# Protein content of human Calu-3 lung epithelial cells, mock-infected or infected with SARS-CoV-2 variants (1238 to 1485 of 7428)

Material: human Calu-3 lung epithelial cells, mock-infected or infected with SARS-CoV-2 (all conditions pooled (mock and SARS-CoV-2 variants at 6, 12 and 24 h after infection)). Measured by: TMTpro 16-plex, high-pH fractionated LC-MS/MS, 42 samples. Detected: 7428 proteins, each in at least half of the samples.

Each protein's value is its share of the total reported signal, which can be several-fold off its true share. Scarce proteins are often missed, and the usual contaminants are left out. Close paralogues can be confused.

| Gene | Description | Matched species | Share (%) | Seen in |
| --- | --- | --- | --- | --- |
| GOPC | Golgi-associated PDZ and coiled-coil motif-containing protein | Homo sapiens | 0.022 | 42/42 |
| KYAT3 | Kynurenine--oxoglutarate transaminase 3 | Homo sapiens | 0.022 | 42/42 |
| ACSL1 | Long-chain-fatty-acid--CoA ligase 1 | Homo sapiens | 0.022 | 42/42 |
| RPL26 | Large ribosomal subunit protein uL24 | Homo sapiens | 0.022 | 42/42 |
| PSMA6 | Proteasome subunit alpha type-6 | Homo sapiens | 0.022 | 42/42 |
| RAE1 | mRNA export factor RAE1 | Homo sapiens | 0.022 | 42/42 |
| GNL3 | Guanine nucleotide-binding protein-like 3 | Homo sapiens | 0.022 | 42/42 |
| NDUFV1 | NADH dehydrogenase [ubiquinone] flavoprotein 1, mitochondrial | Homo sapiens | 0.022 | 42/42 |
| TACC1 | Transforming acidic coiled-coil-containing protein 1 | Homo sapiens | 0.022 | 42/42 |
| PICALM | Phosphatidylinositol-binding clathrin assembly protein | Homo sapiens | 0.022 | 42/42 |
| CALM3 | Calmodulin-3 | Homo sapiens | 0.022 | 42/42 |
| SACM1L | Phosphatidylinositol-3-phosphatase SAC1 | Homo sapiens | 0.022 | 42/42 |
| SOD1 | Superoxide dismutase [Cu-Zn] | Homo sapiens | 0.022 | 42/42 |
| ARFGEF2 | Brefeldin A-inhibited guanine nucleotide-exchange protein 2 | Homo sapiens | 0.022 | 42/42 |
| GIGYF2 | GRB10-interacting GYF protein 2 | Homo sapiens | 0.022 | 42/42 |
| EPS15 | Epidermal growth factor receptor substrate 15 | Homo sapiens | 0.022 | 42/42 |
| ME2 | NAD-dependent malic enzyme, mitochondrial | Homo sapiens | 0.022 | 42/42 |
| RPAP3 | RNA polymerase II-associated protein 3 | Homo sapiens | 0.022 | 42/42 |
| BPNT1 | 3'(2'),5'-bisphosphate nucleotidase 1 | Homo sapiens | 0.022 | 42/42 |
| DDX42 | ATP-dependent RNA helicase DDX42 | Homo sapiens | 0.022 | 42/42 |
| GGH | Gamma-glutamyl hydrolase | Homo sapiens | 0.022 | 42/42 |
| ANP32A | Acidic leucine-rich nuclear phosphoprotein 32 family member A | Homo sapiens | 0.022 | 42/42 |
| PTPRF | Receptor-type tyrosine-protein phosphatase F | Homo sapiens | 0.022 | 42/42 |
| TCERG1 | Transcription elongation regulator 1 | Homo sapiens | 0.022 | 42/42 |
| DNAJA2 | DnaJ homolog subfamily A member 2 | Homo sapiens | 0.022 | 42/42 |
| YTHDF1 | YTH domain-containing family protein 1 | Homo sapiens | 0.022 | 42/42 |
| DDOST | Dolichyl-diphosphooligosaccharide--protein glycosyltransferase 48 kDa subunit | Homo sapiens | 0.022 | 42/42 |
| UBASH3B | Ubiquitin-associated and SH3 domain-containing protein B | Homo sapiens | 0.022 | 42/42 |
| IQGAP3 | Ras GTPase-activating-like protein IQGAP3 | Homo sapiens | 0.022 | 42/42 |
| U2AF2 | Splicing factor U2AF 65 kDa subunit | Homo sapiens | 0.022 | 42/42 |
| NAXE | NAD(P)H-hydrate epimerase | Homo sapiens | 0.022 | 42/42 |
| ACSL3 | Fatty acid CoA ligase Acsl3 | Homo sapiens | 0.022 | 42/42 |
| ALDH1A2 | Retinal dehydrogenase 2 | Homo sapiens | 0.022 | 42/42 |
| WASHC5 | WASH complex subunit 5 | Homo sapiens | 0.022 | 42/42 |
| BIRC6 | Dual E2 ubiquitin-conjugating enzyme/E3 ubiquitin-protein ligase BIRC6 | Homo sapiens | 0.022 | 42/42 |
| PRPF4 | U4/U6 small nuclear ribonucleoprotein Prp4 | Homo sapiens | 0.022 | 42/42 |
| CDC73 | Parafibromin | Homo sapiens | 0.022 | 42/42 |
| SCYL2 | SCY1-like protein 2 | Homo sapiens | 0.022 | 42/42 |
| LSG1 | Large subunit GTPase 1 homolog | Homo sapiens | 0.022 | 42/42 |
| LRRC47 | Leucine-rich repeat-containing protein 47 | Homo sapiens | 0.022 | 42/42 |
| BAZ1B | Tyrosine-protein kinase BAZ1B | Homo sapiens | 0.022 | 42/42 |
| ARPC1A | Actin-related protein 2/3 complex subunit 1A | Homo sapiens | 0.022 | 42/42 |
| ARPC5 | Actin-related protein 2/3 complex subunit 5 | Homo sapiens | 0.021 | 42/42 |
| PAPSS1 | Bifunctional 3'-phosphoadenosine 5'-phosphosulfate synthase 1 | Homo sapiens | 0.021 | 42/42 |
| ADAM9 | Disintegrin and metalloproteinase domain-containing protein 9 | Homo sapiens | 0.021 | 42/42 |
| RBM39 | RNA-binding protein 39 | Homo sapiens | 0.021 | 42/42 |
| AK3 | GTP:AMP phosphotransferase AK3, mitochondrial | Homo sapiens | 0.021 | 42/42 |
| ELAVL1 | ELAV-like protein 1 | Homo sapiens | 0.021 | 42/42 |
| KNTC1 | Kinetochore-associated protein 1 | Homo sapiens | 0.021 | 42/42 |
| PRKAA1 | 5'-AMP-activated protein kinase catalytic subunit alpha-1 | Homo sapiens | 0.021 | 42/42 |
| JPT2 | Jupiter microtubule associated homolog 2 | Homo sapiens | 0.021 | 42/42 |
| RBM22 | Pre-mRNA-splicing factor RBM22 | Homo sapiens | 0.021 | 42/42 |
| EIF3M | Eukaryotic translation initiation factor 3 subunit M | Homo sapiens | 0.021 | 42/42 |
| GOLM1 | Golgi membrane protein 1 | Homo sapiens | 0.021 | 42/42 |
| EXOC7 | Exocyst complex component 7 | Homo sapiens | 0.021 | 42/42 |
| PARP9 | Protein mono-ADP-ribosyltransferase PARP9 | Homo sapiens | 0.021 | 42/42 |
| SNW1 | SNW domain-containing protein 1 | Homo sapiens | 0.021 | 42/42 |
| MDC1 | Mediator of DNA damage checkpoint protein 1 | Homo sapiens | 0.021 | 42/42 |
| EIF4A2 | Eukaryotic initiation factor 4A-II | Homo sapiens | 0.021 | 42/42 |
| KIF2A | Kinesin-like protein KIF2A | Homo sapiens | 0.021 | 42/42 |
| NCOR2 | Nuclear receptor corepressor 2 | Homo sapiens | 0.021 | 42/42 |
| HTATIP2 | Protein HTATIP2 | Homo sapiens | 0.021 | 42/42 |
| 9b | ORF9b protein | Severe acute respiratory syndrome coronavirus 2 | 0.021 | 41/42 |
| MAT2B | Methionine adenosyltransferase 2 subunit beta | Homo sapiens | 0.021 | 42/42 |
| PUS7 | Pseudouridylate synthase 7 homolog | Homo sapiens | 0.021 | 42/42 |
| RPS17 | Small ribosomal subunit protein eS17 | Homo sapiens | 0.021 | 42/42 |
| MACC1 | Metastasis-associated in colon cancer protein 1 | Homo sapiens | 0.021 | 42/42 |
| EFL1 | Elongation factor-like GTPase 1 | Homo sapiens | 0.021 | 42/42 |
| GSTM3 | Glutathione S-transferase Mu 3 | Homo sapiens | 0.021 | 42/42 |
| LRPAP1 | Alpha-2-macroglobulin receptor-associated protein | Homo sapiens | 0.021 | 42/42 |
| TBL3 | Transducin beta-like protein 3 | Homo sapiens | 0.021 | 42/42 |
| PARN | Poly(A)-specific ribonuclease PARN | Homo sapiens | 0.021 | 42/42 |
| BLVRA | Biliverdin reductase A | Homo sapiens | 0.021 | 42/42 |
| ARPC5L | Actin-related protein 2/3 complex subunit 5-like protein | Homo sapiens | 0.021 | 42/42 |
| RBM27 | RNA-binding protein 27 | Homo sapiens | 0.021 | 42/42 |
| SLC25A11 | Mitochondrial 2-oxoglutarate/malate carrier protein | Homo sapiens | 0.021 | 42/42 |
| SLC25A13 | Electrogenic aspartate/glutamate antiporter SLC25A13, mitochondrial | Homo sapiens | 0.021 | 42/42 |
| TTLL12 | Tubulin--tyrosine ligase-like protein 12 | Homo sapiens | 0.021 | 42/42 |
| DHX16 | Pre-mRNA-splicing factor ATP-dependent RNA helicase DHX16 | Homo sapiens | 0.021 | 42/42 |
| MRPL39 | Large ribosomal subunit protein mL39 | Homo sapiens | 0.021 | 42/42 |
| PCK2 | Phosphoenolpyruvate carboxykinase [GTP], mitochondrial | Homo sapiens | 0.021 | 42/42 |
| FRYL | Protein furry homolog-like | Homo sapiens | 0.021 | 42/42 |
| EXOC4 | Exocyst complex component 4 | Homo sapiens | 0.021 | 42/42 |
| ACY1 | Aminoacylase-1 | Homo sapiens | 0.021 | 42/42 |
| EBNA1BP2 | Probable rRNA-processing protein EBP2 | Homo sapiens | 0.021 | 42/42 |
| FAF2 | FAS-associated factor 2 | Homo sapiens | 0.021 | 42/42 |
| MPST | 3-mercaptopyruvate sulfurtransferase | Homo sapiens | 0.021 | 42/42 |
| WBP11 | WW domain-binding protein 11 | Homo sapiens | 0.021 | 42/42 |
| PLEKHA5 | Pleckstrin homology domain-containing family A member 5 | Homo sapiens | 0.021 | 42/42 |
| ATP1B1 | Sodium/potassium-transporting ATPase subunit beta-1 | Homo sapiens | 0.021 | 42/42 |
| SPTBN2 | Spectrin beta chain, non-erythrocytic 2 | Homo sapiens | 0.021 | 42/42 |
| DLAT | Dihydrolipoyllysine-residue acetyltransferase component of pyruvate dehydrogenase complex, mitochondrial | Homo sapiens | 0.021 | 42/42 |
| REEP5 | Receptor expression-enhancing protein 5 | Homo sapiens | 0.021 | 42/42 |
| GBP1 | Guanylate-binding protein 1 | Homo sapiens | 0.021 | 42/42 |
| ATP6V1E1 | V-type proton ATPase subunit E 1 | Homo sapiens | 0.021 | 42/42 |
| RPL18 | Large ribosomal subunit protein eL18 | Homo sapiens | 0.02 | 42/42 |
| TUBA4A | Tubulin alpha-4A chain | Homo sapiens | 0.02 | 42/42 |
| NOC3L | Nucleolar complex protein 3 homolog | Homo sapiens | 0.02 | 42/42 |
| CYB5R3 | NADH-cytochrome b5 reductase 3 | Homo sapiens | 0.02 | 42/42 |
| PPP4R3A | Serine/threonine-protein phosphatase 4 regulatory subunit 3A | Homo sapiens | 0.02 | 42/42 |
| FAF1 | FAS-associated factor 1 | Homo sapiens | 0.02 | 42/42 |
| UCHL5 | Ubiquitin carboxyl-terminal hydrolase isozyme L5 | Homo sapiens | 0.02 | 42/42 |
| VWA8 | von Willebrand factor A domain-containing protein 8 | Homo sapiens | 0.02 | 42/42 |
| RAP1B | Ras-related protein Rap-1b | Homo sapiens | 0.02 | 42/42 |
| KPNA6 | Importin subunit alpha-7 | Homo sapiens | 0.02 | 42/42 |
| ADAM10 | Disintegrin and metalloproteinase domain-containing protein 10 | Homo sapiens | 0.02 | 42/42 |
| MARK2 | Serine/threonine-protein kinase MARK2 | Homo sapiens | 0.02 | 42/42 |
| PLOD3 | Multifunctional procollagen lysine hydroxylase and glycosyltransferase LH3 | Homo sapiens | 0.02 | 42/42 |
| GNAI2 | Guanine nucleotide-binding protein G(i) subunit alpha-2 | Homo sapiens | 0.02 | 42/42 |
| TBC1D15 | TBC1 domain family member 15 | Homo sapiens | 0.02 | 42/42 |
| COPS2 | COP9 signalosome complex subunit 2 | Homo sapiens | 0.02 | 42/42 |
| ZNFX1 | NFX1-type zinc finger-containing protein 1 | Homo sapiens | 0.02 | 42/42 |
| SEC23A | Protein transport protein Sec23A | Homo sapiens | 0.02 | 42/42 |
| LGALS3 | Galectin-3 | Homo sapiens | 0.02 | 42/42 |
| PRDX3 | Thioredoxin-dependent peroxide reductase, mitochondrial | Homo sapiens | 0.02 | 42/42 |
| PGM3 | Phosphoacetylglucosamine mutase | Homo sapiens | 0.02 | 42/42 |
| FUBP3 | Far upstream element-binding protein 3 | Homo sapiens | 0.02 | 42/42 |
| AFG2A | ATPase family gene 2 protein homolog A | Homo sapiens | 0.02 | 42/42 |
| PTCD3 | Small ribosomal subunit protein mS39 | Homo sapiens | 0.02 | 42/42 |
| NNMT | Nicotinamide N-methyltransferase | Homo sapiens | 0.02 | 42/42 |
| LYPLA2 | Acyl-protein thioesterase 2 | Homo sapiens | 0.02 | 42/42 |
| CHERP | Calcium homeostasis endoplasmic reticulum protein | Homo sapiens | 0.02 | 42/42 |
| RCN2 | Reticulocalbin-2 | Homo sapiens | 0.02 | 42/42 |
| NMD3 | 60S ribosomal export protein NMD3 | Homo sapiens | 0.02 | 42/42 |
| IST1 | IST1 homolog | Homo sapiens | 0.02 | 42/42 |
| DNAJC9 | DnaJ homolog subfamily C member 9 | Homo sapiens | 0.02 | 42/42 |
| PIGT | GPI-anchor transamidase component PIGT | Homo sapiens | 0.02 | 42/42 |
| MICAL3 | [F-actin]-monooxygenase MICAL3 | Homo sapiens | 0.02 | 42/42 |
| TIMM44 | Mitochondrial import inner membrane translocase subunit TIM44 | Homo sapiens | 0.02 | 42/42 |
| SRPRB | Signal recognition particle receptor subunit beta | Homo sapiens | 0.02 | 42/42 |
| SRSF6 | Serine/arginine-rich splicing factor 6 | Homo sapiens | 0.02 | 42/42 |
| CBX3 | Chromobox protein homolog 3 | Homo sapiens | 0.02 | 42/42 |
| DHX30 | ATP-dependent RNA helicase DHX30 | Homo sapiens | 0.02 | 42/42 |
| DPP4 | Dipeptidyl peptidase 4 | Homo sapiens | 0.02 | 42/42 |
| ME1 | NADP-dependent malic enzyme | Homo sapiens | 0.02 | 42/42 |
| SEMA7A | Semaphorin-7A | Homo sapiens | 0.02 | 42/42 |
| ERO1A | ERO1-like protein alpha | Homo sapiens | 0.02 | 42/42 |
| MRPS5 | Small ribosomal subunit protein uS5m | Homo sapiens | 0.02 | 42/42 |
| RABGGTA | Geranylgeranyl transferase type-2 subunit alpha | Homo sapiens | 0.02 | 42/42 |
| ERP44 | Endoplasmic reticulum resident protein 44 | Homo sapiens | 0.02 | 42/42 |
| PPP1CA | Serine/threonine-protein phosphatase PP1-alpha catalytic subunit | Homo sapiens | 0.02 | 42/42 |
| THOC3 | THO complex subunit 3 | Homo sapiens | 0.02 | 42/42 |
| PSMB3 | Proteasome subunit beta type-3 | Homo sapiens | 0.02 | 42/42 |
| LARP4B | La-related protein 4B | Homo sapiens | 0.02 | 42/42 |
| GAPVD1 | GTPase-activating protein and VPS9 domain-containing protein 1 | Homo sapiens | 0.02 | 42/42 |
| SLC25A1 | Tricarboxylate transport protein, mitochondrial | Homo sapiens | 0.02 | 42/42 |
| DNMT1 | DNA (cytosine-5)-methyltransferase 1 | Homo sapiens | 0.02 | 42/42 |
| POLR1B | DNA-directed RNA polymerase I subunit RPA2 | Homo sapiens | 0.02 | 42/42 |
| UBE2V1 | Ubiquitin-conjugating enzyme E2 variant 1 | Homo sapiens | 0.02 | 42/42 |
| MRPS22 | Small ribosomal subunit protein mS22 | Homo sapiens | 0.02 | 42/42 |
| HNRNPH3 | Heterogeneous nuclear ribonucleoprotein H3 | Homo sapiens | 0.02 | 42/42 |
| TSG101 | Tumor susceptibility gene 101 protein | Homo sapiens | 0.02 | 42/42 |
| IKBIP | Inhibitor of nuclear factor kappa-B kinase-interacting protein | Homo sapiens | 0.02 | 42/42 |
| GGCT | Gamma-glutamylcyclotransferase | Homo sapiens | 0.02 | 42/42 |
| SEH1L | Nucleoporin SEH1 | Homo sapiens | 0.02 | 42/42 |
| NAE1 | NEDD8-activating enzyme E1 regulatory subunit | Homo sapiens | 0.02 | 42/42 |
| GLB1 | Beta-galactosidase | Homo sapiens | 0.02 | 42/42 |
| PPP1R7 | Protein phosphatase 1 regulatory subunit 7 | Homo sapiens | 0.02 | 42/42 |
| BTF3 | Transcription factor BTF3 | Homo sapiens | 0.02 | 42/42 |
| UBAP2 | Ubiquitin-associated protein 2 | Homo sapiens | 0.02 | 42/42 |
| TXN | Thioredoxin | Homo sapiens | 0.02 | 42/42 |
| FTO | Alpha-ketoglutarate-dependent dioxygenase FTO | Homo sapiens | 0.02 | 42/42 |
| APMAP | Adipocyte plasma membrane-associated protein | Homo sapiens | 0.02 | 42/42 |
| LPP | Lipoma-preferred partner | Homo sapiens | 0.02 | 42/42 |
| NOL11 | Nucleolar protein 11 | Homo sapiens | 0.02 | 42/42 |
| DDX50 | ATP-dependent RNA helicase DDX50 | Homo sapiens | 0.02 | 42/42 |
| GAK | Cyclin-G-associated kinase | Homo sapiens | 0.02 | 42/42 |
| MAP2K3 | Dual specificity mitogen-activated protein kinase kinase 3 | Homo sapiens | 0.02 | 42/42 |
| TMF1 | TATA element modulatory factor | Homo sapiens | 0.02 | 42/42 |
| PXN | Paxillin | Homo sapiens | 0.02 | 42/42 |
| HOOK3 | Protein Hook homolog 3 | Homo sapiens | 0.02 | 42/42 |
| LRRC40 | Leucine-rich repeat-containing protein 40 | Homo sapiens | 0.02 | 42/42 |
| SRP14 | Signal recognition particle 14 kDa protein | Homo sapiens | 0.02 | 42/42 |
| FKBP5 | Peptidyl-prolyl cis-trans isomerase FKBP5 | Homo sapiens | 0.02 | 42/42 |
| NUDT21 | Cleavage and polyadenylation specificity factor subunit 5 | Homo sapiens | 0.02 | 42/42 |
| CSNK1A1 | Casein kinase I isoform alpha | Homo sapiens | 0.02 | 42/42 |
| ERMP1 | Endoplasmic reticulum metallopeptidase 1 | Homo sapiens | 0.02 | 42/42 |
| PPFIBP1 | Liprin-beta-1 | Homo sapiens | 0.02 | 42/42 |
| PAK1 | Serine/threonine-protein kinase PAK 1 | Homo sapiens | 0.02 | 42/42 |
| AACS | Acetoacetyl-CoA synthetase | Homo sapiens | 0.02 | 42/42 |
| SETD3 | Actin-histidine N-methyltransferase | Homo sapiens | 0.02 | 42/42 |
| ACOT7 | Cytosolic acyl coenzyme A thioester hydrolase | Homo sapiens | 0.02 | 42/42 |
| NUTF2 | Nuclear transport factor 2 | Homo sapiens | 0.02 | 42/42 |
| DNAAF5 | Dynein axonemal assembly factor 5 | Homo sapiens | 0.02 | 42/42 |
| PUM1 | Pumilio homolog 1 | Homo sapiens | 0.02 | 42/42 |
| PRP4K | Serine/threonine-protein kinase PRP4 homolog | Homo sapiens | 0.02 | 42/42 |
| MICU1 | Calcium uptake protein 1, mitochondrial | Homo sapiens | 0.02 | 42/42 |
| TAOK1 | Serine/threonine-protein kinase TAO1 | Homo sapiens | 0.02 | 42/42 |
| DHCR24 | Delta(24)-sterol reductase | Homo sapiens | 0.02 | 42/42 |
| XRN2 | 5'-3' exoribonuclease 2 | Homo sapiens | 0.02 | 42/42 |
| GRIPAP1 | GRIP1-associated protein 1 | Homo sapiens | 0.02 | 42/42 |
| CORO1B | Coronin-1B | Homo sapiens | 0.019 | 42/42 |
| COX5B | Cytochrome c oxidase subunit 5B, mitochondrial | Homo sapiens | 0.019 | 42/42 |
| HNRNPDL | Heterogeneous nuclear ribonucleoprotein D-like | Homo sapiens | 0.019 | 42/42 |
| SARS1 | Serine--tRNA ligase, cytoplasmic | Homo sapiens | 0.019 | 42/42 |
| RAB1B | Ras-related protein Rab-1B | Homo sapiens | 0.019 | 42/42 |
| ILKAP | Integrin-linked kinase-associated serine/threonine phosphatase 2C | Homo sapiens | 0.019 | 42/42 |
| PRXL2A | Peroxiredoxin-like 2A | Homo sapiens | 0.019 | 42/42 |
| TECR | Very-long-chain enoyl-CoA reductase | Homo sapiens | 0.019 | 42/42 |
| PFKM | ATP-dependent 6-phosphofructokinase, muscle type | Homo sapiens | 0.019 | 42/42 |
| MRPS27 | Small ribosomal subunit protein mS27 | Homo sapiens | 0.019 | 42/42 |
| HNRNPA0 | Heterogeneous nuclear ribonucleoprotein A0 | Homo sapiens | 0.019 | 42/42 |
| DAP3 | Small ribosomal subunit protein mS29 | Homo sapiens | 0.019 | 42/42 |
| OXSR1 | Serine/threonine-protein kinase OSR1 | Homo sapiens | 0.019 | 42/42 |
| CDC42 | Cell division control protein 42 homolog | Homo sapiens | 0.019 | 42/42 |
| MTOR | Serine/threonine-protein kinase mTOR | Homo sapiens | 0.019 | 42/42 |
| LEMD3 | Inner nuclear membrane protein Man1 | Homo sapiens | 0.019 | 42/42 |
| DRG2 | Developmentally-regulated GTP-binding protein 2 | Homo sapiens | 0.019 | 42/42 |
| PDLIM4 | PDZ and LIM domain protein 4 | Homo sapiens | 0.019 | 42/42 |
| NUP54 | Nucleoporin p54 | Homo sapiens | 0.019 | 42/42 |
| PTER | N-acetyltaurine hydrolase | Homo sapiens | 0.019 | 42/42 |
| NDUFA9 | NADH dehydrogenase [ubiquinone] 1 alpha subcomplex subunit 9, mitochondrial | Homo sapiens | 0.019 | 42/42 |
| FERMT2 | Fermitin family homolog 2 | Homo sapiens | 0.019 | 42/42 |
| PABPN1 | Polyadenylate-binding protein 2 | Homo sapiens | 0.019 | 42/42 |
| CEMIP2 | Cell surface hyaluronidase CEMIP2 | Homo sapiens | 0.019 | 42/42 |
| PRKACA | cAMP-dependent protein kinase catalytic subunit alpha | Homo sapiens | 0.019 | 42/42 |
| PBXIP1 | Pre-B-cell leukemia transcription factor-interacting protein 1 | Homo sapiens | 0.019 | 42/42 |
| PCMT1 | Protein-L-isoaspartate(D-aspartate) O-methyltransferase | Homo sapiens | 0.019 | 42/42 |
| RBBP6 | E3 ubiquitin-protein ligase RBBP6 | Homo sapiens | 0.019 | 42/42 |
| STK10 | Serine/threonine-protein kinase 10 | Homo sapiens | 0.019 | 42/42 |
| RAP1GDS1 | Rap1 GTPase-GDP dissociation stimulator 1 | Homo sapiens | 0.019 | 42/42 |
| LCP1 | Plastin-2 | Homo sapiens | 0.019 | 42/42 |
| RHEB | GTP-binding protein Rheb | Homo sapiens | 0.019 | 42/42 |
| SOD2 | Superoxide dismutase [Mn], mitochondrial | Homo sapiens | 0.019 | 42/42 |
| CCDC93 | Coiled-coil domain-containing protein 93 | Homo sapiens | 0.019 | 42/42 |
| ARFIP1 | Arfaptin-1 | Homo sapiens | 0.019 | 42/42 |
| ITGA3 | Integrin alpha-3 | Homo sapiens | 0.019 | 42/42 |
| CHMP2B | Charged multivesicular body protein 2b | Homo sapiens | 0.019 | 42/42 |
| SYNRG | Synergin gamma | Homo sapiens | 0.019 | 42/42 |
| EGFR | Epidermal growth factor receptor | Homo sapiens | 0.019 | 42/42 |
| SFN | 14-3-3 protein sigma | Homo sapiens | 0.019 | 42/42 |
| TMTC3 | Protein O-mannosyl-transferase TMTC3 | Homo sapiens | 0.019 | 42/42 |
| RBM17 | Splicing factor 45 | Homo sapiens | 0.019 | 42/42 |
| NUDCD3 | NudC domain-containing protein 3 | Homo sapiens | 0.019 | 42/42 |
| P4HA2 | Prolyl 4-hydroxylase subunit alpha-2 | Homo sapiens | 0.019 | 42/42 |
| WDHD1 | WD repeat and HMG-box DNA-binding protein 1 | Homo sapiens | 0.019 | 42/42 |
| DARS2 | Aspartate--tRNA ligase, mitochondrial | Homo sapiens | 0.019 | 42/42 |
| RB1 | Retinoblastoma-associated protein | Homo sapiens | 0.019 | 42/42 |
| COPS4 | COP9 signalosome complex subunit 4 | Homo sapiens | 0.019 | 42/42 |
| RAD23A | UV excision repair protein RAD23 homolog A | Homo sapiens | 0.019 | 42/42 |
| ACTL6A | Actin-like protein 6A | Homo sapiens | 0.019 | 42/42 |
| NUDCD1 | NudC domain-containing protein 1 | Homo sapiens | 0.019 | 42/42 |
| TMEM214 | Transmembrane protein 214 | Homo sapiens | 0.019 | 42/42 |
| TRRAP | Transformation/transcription domain-associated protein | Homo sapiens | 0.019 | 42/42 |
| CHMP1A | Charged multivesicular body protein 1a | Homo sapiens | 0.019 | 42/42 |
| TKFC | Triokinase/FMN cyclase | Homo sapiens | 0.019 | 42/42 |
| HEXA | Beta-hexosaminidase subunit alpha | Homo sapiens | 0.019 | 42/42 |
| CMTR1 | Cap-specific mRNA (nucleoside-2'-O-)-methyltransferase 1 | Homo sapiens | 0.019 | 42/42 |